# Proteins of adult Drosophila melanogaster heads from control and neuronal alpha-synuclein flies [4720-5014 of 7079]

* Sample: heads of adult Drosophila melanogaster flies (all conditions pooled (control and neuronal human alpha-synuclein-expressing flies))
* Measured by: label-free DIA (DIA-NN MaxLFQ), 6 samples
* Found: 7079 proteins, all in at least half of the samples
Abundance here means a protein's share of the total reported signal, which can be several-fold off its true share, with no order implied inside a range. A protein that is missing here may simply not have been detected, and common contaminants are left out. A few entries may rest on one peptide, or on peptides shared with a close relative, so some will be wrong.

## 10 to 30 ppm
gene name	protein id	description
312	Q9W0F9	312, isoform A
Adar	Q9NII1	Double-stranded RNA-specific editase Adar
Adk3	Q7JWW6	Adenosine kinase
adp	Q7K7W5	Adipose protein
alpha-Est3	Q8SZW5	Alpha-Esterase-3, isoform A
Als2	Q9VNZ8	Alsin homolog
anon-WO0172774.118	Q9VSW7	LD21662p
Arl5	Q9VSG8	ADP-ribosylation factor-like 5
Art7	Q9W1V1	Protein arginine N-methyltransferase 7
Atg101	Q9VWQ1	Autophagy-related protein 101
Atg12	Q9VTU1	Autophagy protein 12-like
Atg4a	Q9VPW2	Cysteine protease
BCAS2	Q9VAY6	Pre-mRNA-splicing factor SPF27
BcDNA:GH05731	Q9W308	GH05731p
BcDNA:LD29166	Q9VNX9	Matrix-remodeling-associated protein 7 helical domain-containing protein
betaG	Q1WWB7	IP10750p
betaggt-I	Q24173	Geranylgeranyl transferase type I subunit beta
Cals	Q9V498	Calsyntenin-1
Ccp84Ab	O97059	Ccp84Ab
CDC40	Q9VD52	Pre-mRNA-processing factor 17
CdGAPr	Q9VIS1	GTPase-activating protein CdGAPr
Cdk12	Q9VP22	Cyclin-dependent kinase 12
CG11583	Q9VZE6	Ribosome biogenesis protein BRX1 homolog
CG12167	A0A0B4KF34	Uncharacterized protein, isoform D
CG13372	Q9I7Z8	LD21943p
CG13770	Q8IPJ5	FI18525p1
CG14722	Q8T088	WD repeat-containing protein 55 homolog
CG15512	Q9VAE7	Uncharacterized protein, isoform A
CG1657	Q9VZ08	Receptor-mediated endocytosis protein 6 homolog
CG1827	Q8MR45	Putative N(4)-(beta-N-acetylglucosaminyl)-L-asparaginase CG1827
CG18632	X2JCR2	Uncharacterized protein, isoform E
CG32590	Q8IR45	BLOC-1-related complex subunit 8 homolog
CG32919	Q9VG87	Fatty acyl-CoA reductase
CG3434	Q9VSZ6	Queuine tRNA-ribosyltransferase accessory subunit 2
CG3558	Q9VQK0	FHIP family protein CG3558
CG4364	Q9VL96	Pescadillo homolog
CG5100	Q9VPD7	LD41948p
CG5253	Q9VCX7	LD12377p
CG5902	Q9VCF0	Uncharacterized protein CG5902
CG6482	Q9VGY2	Peptide deformylase
CG7741	A1Z8J0	CWF19-like protein 1 homolog
CG8005	Q9VSF4	Probable deoxyhypusine synthase
CG9545	Q9VMC7	LP11564p
CG9588	Q9VFS8	26S proteasome non-ATPase regulatory subunit 9
Cht2	Q9W092	Probable chitinase 2
Clp	Q9VPT8	Cleavage and polyadenylation specificity factor subunit 4
Cmtr1	Q9W4N2	Cap-specific mRNA (nucleoside-2'-O-)-methyltransferase 1
Cow	Q9VCR3	Proteoglycan Cow
Cpr11B	Q9VYM0	CG2555-PA
Cpr47Ef	A1Z8H7	Cuticular protein 47Ef, isoform C
Cpr76Bd	M9PFX4	Cuticular protein 76Bd, isoform C
ctrip	Q9VN58	E3 ubiquitin-protein ligase TRIP12
CYC4	Q7K231	RING-type E3 ubiquitin transferase
Cyp4d8	Q9VS79	Cytochrome P450 4d8
Cyp6a9	Q27594	Cytochrome P450 6a9
Dh31-R	A0A0B4KF12	Diuretic hormone 31 receptor, isoform C
dia	P48608	Protein diaphanous
Dlg5	Q9VKG8	Discs large 5, isoform A
Dmel\CG10031	Q9VQU0	BPTI/Kunitz inhibitor domain-containing protein
Dmel\CG10463	Q9VIS4	tRNA-dihydrouridine(47) synthase
Dmel\CG10660	Q9VTY0	RE46702p
Dmel\CG10973	Q95RI2	LD28549p
Dmel\CG1146	Q9W009	GH12037p
Dmel\CG1172	Q9VNB2	RE42193p
Dmel\CG12224	Q9VGF2	Aldo_ket_red domain-containing protein
Dmel\CG12268	Q9VCF6	Fatty acyl-CoA reductase
Dmel\CG12608	Q9VXW3	LD30439p
Dmel\CG12945	Q9VH65	FI11941p
Dmel\CG13124	Q9VL73	LP20791p
Dmel\CG13323	Q4V4H7	IP04046p
Dmel\CG13667	Q9VSJ5	NADPH-dependent diflavin oxidoreductase 1
Dmel\CG13795	Q9VLY3	FI17140p1
Dmel\CG13901	Q9W0M5	Protein DPCD
Dmel\CG14130	Q9VTP1	IP06473p
Dmel\CG14153	Q9VTA8	RE35371p
Dmel\CG15431	Q9VQZ3	Uncharacterized protein, isoform A
Dmel\CG15715	Q9VUU8	Zinc finger protein 706
Dmel\CG17109	Q9VCR0	N-acyl-aliphatic-L-amino acid amidohydrolase
Dmel\CG17168	Q9W5Q1	RE68879p
Dmel\CG17187	Q9VGR0	DnaJ homolog subfamily C member 17
Dmel\CG17260	Q9VQL2	LD44813p
Dmel\CG1806	Q9VYR3	LP03706p
Dmel\CG18302	Q9VKT7	Lipase
Dmel\CG2608	Q9VIL2	LD19544p
Dmel\CG2812	Q9W1G4	WD_REPEATS_REGION domain-containing protein
Dmel\CG32022	Q8T481	Guided entry of tail-anchored proteins factor 1
Dmel\CG34125	Q0E8T6	DAZ-associated protein 2
Dmel\CG3703	Q9W5C1	RE02292p
Dmel\CG3704	Q9V3R3	GPN-loop GTPase
Dmel\CG3746	Q9W225	GEO07911p1
Dmel\CG3808	Q9VVV7	RRM domain-containing protein
Dmel\CG3907	Q6IDE2	GH07226p
Dmel\CG4186	Q9VPC2	Coiled-coil-helix-coiled-coil-helix domain-containing protein 7
Dmel\CG42245	B7Z0I5	GEO02494p1
Dmel\CG42390	A0A6H2EFV6	Uncharacterized protein, isoform F
Dmel\CG42507	E1JI01	Uncharacterized protein, isoform A
Dmel\CG4287	Q9VF06	GH08991p
Dmel\CG43093	A0A0B4K6X5	Uncharacterized protein
Dmel\CG43394	M9PCI1	Uncharacterized protein, isoform B
Dmel\CG5026	Q8SZY7	LD06050p
Dmel\CG5823	Q9VEJ4	Ubiquitin-conjugating enzyme E2 J2
Dmel\CG5938	Q0KI06	Uncharacterized protein, isoform A
Dmel\CG5948	Q9VBK8	Superoxide dismutase
Dmel\CG6299	Q9VXV1	RH52220p
Dmel\CG7685	Q9VE71	RE55916p
Dmel\CG7768	Q7K2I4	Peptidyl-prolyl cis-trans isomerase
Dmel\CG7785	Q9VED7	RE37682p
Dmel\CG7889	Q9VWJ9	FI07229p
Dmel\CG8034	Q9VWJ1	Uncharacterized protein, isoform A
Dmel\CG9171	Q7JRE1	RE67001p
dop	Q9VUQ9	Non-specific serine/threonine protein kinase
Dp	Q24318	Transcription factor Dp
dpr1	A1ZBY3	Defective proboscis extension response 1, isoform A
drn	Q9VHF4	Doctor no, isoform B
dSLC5A3	Q8SWV5	LD47995p
ea	P13582	Serine protease ea
eag	Q02280	Potassium voltage-gated channel protein eag
ecd	Q9W032	Protein ecdysoneless
Edem2	Q9VK27	alpha-1,2-Mannosidase
EG:65F1.1	O76896	EG:65F1.1 protein
EG:8D8.3	O46100	EG:8D8.3 protein
EG:BACR7A4.12	Q8SYN0	RE52086p
Ent3	Q9VU20	Equilibrative nucleoside transporter 3, isoform A
Est-Q	Q9VP25	Carboxylic ester hydrolase
Etl1	Q9VL72	SWI/SNF-related matrix-associated actin-dependent regulator of chromatin subfamily A containing DEAD/H box 1 homolog
Exn	Q9VVC6	Ephexin, isoform D
FRG1	Q9VWA8	Protein FRG1 homolog
Frl	Q9VUC6	Formin-like protein
fus	Q9BJZ5	RNA-binding protein fusilli
fws	Q9VJD3	Conserved oligomeric Golgi complex subunit 5
Gbs-70E	Q9VUF3	Protein phosphatase 1 regulatory subunit
GCC185	Q9VGE4	FI04457p
Ggt-1	Q9VWT3	Gamma-glutamyl transpeptidase, isoform A
GH10711	Q9Y110	BcDNA.GH10711
Gle1	Q9V4W1	mRNA export factor Gle1
GMF	Q9VJL6	Glia maturation factor
Graf	X2JDY8	Rho GTPase-activating protein Graf
grh	P13002	Protein grainyhead
heix	Q9V3R8	UbiA prenyltransferase domain-containing protein 1 homolog
Herp	Q9VLW9	Homocysteine-induced endoplasmic reticulum protein, isoform A
Hip1	Q8MQJ8	Huntingtin interacting protein 1
hpo	Q8T0S6	Serine/threonine-protein kinase hippo
Idua	Q9VKJ8	Alpha-L-iduronidase
Ipk2	Q9VPR6	Kinase
isoQC	Q86PD7	Glutaminyl-peptide cyclotransferase
jeb	Q95NU8	GH16255p
JMJD7	Q9VU77	Bifunctional peptidase and (3S)-lysyl hydroxylase JMJD7
kappaB-Ras	Q9V4L4	NF-kappa-B inhibitor-interacting Ras-like protein
Keap1	Q7KSF5	FI11917p
Klp64D	Q9VRK9	Kinesin-like protein
l(2)09851	Q8SYL1	Lethal (2) 09851, isoform A
l(2)k09848	Q7K4B2	LD47540p
l(3)04053	Q9VNR6	Lethal (3) 04053
Lapsyn	Q9W2J7	GH22922p
Liprin-beta	Q9VU88	AT31531p
LpR1	A8JRD0	Lipophorin receptor 1, isoform K
LTV1	Q7KN79	Protein LTV1 homolog
Mau2	Q9VFC0	MAU2 chromatid cohesion factor homolog
Mdr49	Q00449	Multidrug resistance protein homolog 49
Med	O62609	Mothers against decapentaplegic homolog
MED18	Q9XZT1	Mediator of RNA polymerase II transcription subunit 18
MED23	Q9W1X7	Mediator of RNA polymerase II transcription subunit 23
Membrin	Q9VRL2	Probable Golgi SNAP receptor complex member 2
mew	Q24247	Integrin alpha-PS1
Mgrn1	Q9VY98	RING-type E3 ubiquitin transferase
Mia40	Q9VAA6	GEO12235p1
MICAL-like	Q9VU34	LD45758p
mio	Q9VQ89	GATOR2 complex protein Mio
Mlc-c	P54357	Myosin-2 essential light chain
MME1	Q9VM51	Mitochondrial magnesium exporter 1
Mocs1	Q8IQF1	Molybdenum cofactor biosynthesis protein 1
modSP	Q9VER6	Modular serine protease
mth	O97148	G-protein coupled receptor Mth
mv	Q9W060	Lysosomal-trafficking regulator
na	A8JUW5	Narrow abdomen, isoform F
nAChRalpha5	A0A499GGQ3	Nicotinic acetylcholine receptor alpha5, isoform I
ncm	Q9VJ87	Pre-mRNA-splicing factor CWC22 homolog
Nep7	Q9VAY0	Neprilysin 7
Nepl16	Q9VBX6	FI20018p1
NimB5	Q9VJU6	IP09831p
Nipped-A	Q8I8U7	Transcription-associated protein 1
Obp49a	Q7JVM1	GH25962p
olf413	Q6NP60	MOXD1 homolog 2
Orco	Q9VNB5	Odorant receptor coreceptor
Parg	O46043	Poly(ADP-ribose) glycohydrolase
peng	O61345	Protein penguin
Pgant9	Q8MRC9	Putative polypeptide N-acetylgalactosaminyltransferase 9
PH4alphaEFB	Q9VA69	Procollagen-proline 4-dioxygenase
PheRS-m	O16129	Probable phenylalanine--tRNA ligase, mitochondrial
Pi3K21B	Q7KTZ2	Pi3K21B, isoform B
PIG-F	Q9VW21	Phosphatidylinositol glycan anchor biosynthesis class F
PQBP1	Q9VBY6	LD40504p
Prp38	Q7JVL3	Pre-mRNA-splicing factor 38
puf	Q9VC56	Ubiquitin carboxyl-terminal hydrolase puf
Pxn	Q9VZZ4	Peroxidasin
Q9VS10	Q9VS10	MIP08469p
RabX5	Q9W0A7	Ras-related protein Rab-36
RapGAP1	A8DYW8	Rap GTPase activating protein 1, isoform H
Reph	Q8MRQ2	GH05923p
RfC4	P53034	Replication factor C subunit 2
RhoGAP18B	Q9VWL7	Rho GTPase activating protein at 18B, isoform C
Rich	Q9V3C5	Guanine nucleotide exchange factor subunit Rich
RNaseZ	Q8MKW7	Ribonuclease Z, mitochondrial
RPA3	Q9VYW3	GEO08380p1
RpL7-like	Q9VKC1	IP16805p
Rrp45	Q8T4A9	Exosome complex component RRP45
rumi	Q8T045	O-glucosyltransferase rumi
Sap30	Q9VXB3	Histone deacetylase complex subunit SAP30 homolog
sbb	A0A0B4KEU2	Scribbler, isoform J
sei	Q7JPB9	GH12235p
Sema2b	A0A0B4KG38	Semaphorin 2b, isoform D
senju	Q9VMU8	UDP-galactose transporter senju
SerRS-m	Q9VF85	Seryl-tRNA synthetase
Shark	Q24145	Tyrosine-protein kinase Shark
sick	Q9VIQ9	Protein sickie
side-VI	Q0KI85	Sidestep VI, isoform B
side-VII	Q9VH85	GH14967p
Smn	Q9VV74	Survival motor neuron protein
Smox	O96660	Mothers against decapentaplegic homolog
Snx16	Q7JR96	SD19533p
Socs44A	Q7JVF1	LP02169p
spab	A1Z7M0	Space blanket
Spred	A0A0B4KG11	Sprouty-related protein with EVH-1 domain, isoform C
SREBP	Q9VW37	LP12374p
st	P45843	Protein scarlet
stw	A0A0B4KF30	Straw, isoform G
Taf3	Q9V4D4	TBP-associated factor 3
Taf9	Q27272	Transcription initiation factor TFIID subunit 9
Targ1	Q8IPU1	ADP-ribose glycohydrolase OARD1
Tbc1d22	Q95RC5	LD44506p
Ten-a	Q9VYN8	Teneurin-a
Tgt	Q9VPY8	Queuine tRNA-ribosyltransferase catalytic subunit
Thg	Q9V3N8	Probable tRNA(His) guanylyltransferase
thoc6	Q9VTV1	THO complex subunit 6
Tim9a	Q9VYD7	Mitochondrial import inner membrane translocase subunit Tim9
Tmf	Q9W3V2	FI19713p1
Trh	Q9W0K2	Tryptophan 5-monooxygenase
Trim9	M9MRI4	E3 ubiquitin-protein ligase TRIM9
Ttc19	Q8SYD0	Tetratricopeptide repeat protein 19 homolog, mitochondrial
Ube3a	Q9VTH1	HECT-type E3 ubiquitin transferase
unc80	Q9VB11	Protein unc-80 homolog
Uxs	Q9VSE8	UDP-glucuronate decarboxylase
Vps33B	Q9VBR1	Vacuolar protein sorting 33B
Vps39	Q9VEA2	Vacuolar protein sorting-associated protein 39 homolog
Vps51	Q8MSY4	Vacuolar protein sorting-associated protein 51 homolog
vtd	O96689	FI11703p
wbl	O44342	Protein windbeutel
Wwox	Q9VLU5	WW domain-containing oxidoreductase
Ythdc1	Q9VZQ1	YTH domain-containing protein 1
Ythdf	Q9VBZ5	YTH domain-containing family protein
zf30C	Q9VL91	LD23102p
Zmynd8	Q7KRS9	MYND-type zinc finger-containing chromatin reader Zmynd8
Zyx	Q9N675	Zyx102 protein

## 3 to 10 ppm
gene	accession	protein name
Archease	Q9VD92	Protein archease-like
AttA/AttB	P45884	Attacin-A
BcDNA:LD24586	Q8I937	Ribosome biogenesis regulatory protein
beat-IIIc	Q8SY13	Beaten path IIIc, isoform A
C3G	O77086	Guanine nucleotide-releasing factor 2
cdc14	Q9VLW7	Protein-tyrosine-phosphatase
CG12852	A8JPX0	Uncharacterized protein, isoform F
CG5181	Q9VM17	SOSS complex subunit B homolog
CG6537	Q8IP73	DET1- and DDB1-associated protein 1
CT41336	E1JJ89	Uncharacterized protein, isoform B
cyst	M9PBE1	Cysts, isoform C
Dmel\CG14450	Q9VNR9	RE67859p
Dmel\CG18598	Q9VEA7	FI01460p
Dmel\CG34327	A8JV30	FI17379p1
Dmel\CG42711	M9MRH9	Uncharacterized protein
Dmel\CG5541	Q9VXZ2	RE23381p
Dmel\CG7519	Q9VP29	RE39629p
Dmel\CG7878	Q7K4L8	RNA helicase
Dmel\CG8925	Q9VEY1	Uncharacterized protein, isoform A
Dmel\CG9300	Q9VW10	Nucleolar protein 11
Evi5	Q9VYY9	Ecotropic viral integration site 5 ortholog
G9a	M9PGH7	G9a, isoform B
GatB	Q9VCD0	Glutamyl-tRNA(Gln) amidotransferase subunit B, mitochondrial
Git	Q95RG8	ARF GTPase-activating protein Git
i207	Q9W550	FI20216p1
ima	Q7K4J7	LD36653p
l(2)37Cb	Q9VIZ3	RNA helicase
mat1	Q9VDC8	ATP synthase subunit C lysine N-methyltransferase
Naa30A	Q95RC0	N-alpha-acetyltransferase 30A
NiPp1	Q9V7W9	Nuclear inhibitor of protein phosphatase 1
PDCD-5	Q9VUZ8	GEO07442p1
Pex19	Q8IP97	Peroxin-19
PGAP3	Q7K0P4	Post-GPI attachment to proteins factor 3
prc	Q9VTR6	Pericardin
ReepA	A0A0B4JCU3	Receptor expression enhancing protein A, isoform I
Rint1	Q9VS46	RINT1-like protein
sff	Q9VUV4	Sugar-free frosting, isoform A
SK	Q7KVW5	Small conductance calcium-activated potassium channel protein
Spf30	Q95RI7	Survival of motor neuron-related-splicing factor 30
Ssdp	A0A0B4KGW6	Sequence-specific single-stranded DNA-binding protein, isoform D
Tmep	A1A714	IP17403p
Vps16B	Q9VAG4	Vacuolar protein sorting-associated protein 16B